# Metabolites identified in tomato (Solanum lycopersicum) stems by positive-mode LC-MS/MS

Stems of tomato plants grown with or without fungal endophyte inoculation were extracted and profiled by liquid chromatography with tandem mass spectrometry in positive ionization mode. Compound names come from matching fragment spectra to reference libraries. Endophytes are microbes, here fungi, living inside plant tissues without causing symptoms.

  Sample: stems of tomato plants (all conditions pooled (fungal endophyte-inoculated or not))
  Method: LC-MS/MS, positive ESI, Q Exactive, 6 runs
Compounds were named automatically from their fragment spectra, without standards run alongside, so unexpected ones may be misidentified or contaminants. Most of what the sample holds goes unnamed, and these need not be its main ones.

  Caffeoylputrescine [seen in 6 of 6 runs]
  Feruloylagmatine [seen in 6 of 6 runs]
  Feruloylputrescine [seen in 6 of 6 runs]
  Feruloyltyramine [seen in 6 of 6 runs]
  Glycerophosphocholine [seen in 6 of 6 runs]
  N6-Threonylcarbamoyladenosine [seen in 6 of 6 runs]
  Pantothenic acid [seen in 6 of 6 runs]
  Phosphocholine [seen in 6 of 6 runs]
  N-Feruloyl-3-methoxytyramine [seen in 5 of 6 runs]
  Citric acid [seen in 4 of 6 runs]
  gamma-Glutamylglutamic acid [seen in 4 of 6 runs]
  Acetylagmatine [seen in 3 of 6 runs]
  Asp-Phe [seen in 3 of 6 runs]
  Chlorogenic acid [seen in 3 of 6 runs]
  Tryptophan [seen in 3 of 6 runs]
  Uracil [seen in 3 of 6 runs]
  Glu-Tyr [seen in 2 of 6 runs]
  N6-Succinyladenosine [seen in 2 of 6 runs]
  Quinic acid [seen in 2 of 6 runs]
  Sinapic acid [seen in 2 of 6 runs]
  Spermidine [seen in 2 of 6 runs]
  Syringic acid [seen in 2 of 6 runs]

The most consistently matched compounds include hydroxycinnamic acid amides such as caffeoylputrescine, feruloylputrescine, feruloyltyramine and feruloylagmatine. Chlorogenic acid, a phenylpropanoid ester of caffeic and quinic acid, also appears, as does quinic acid itself.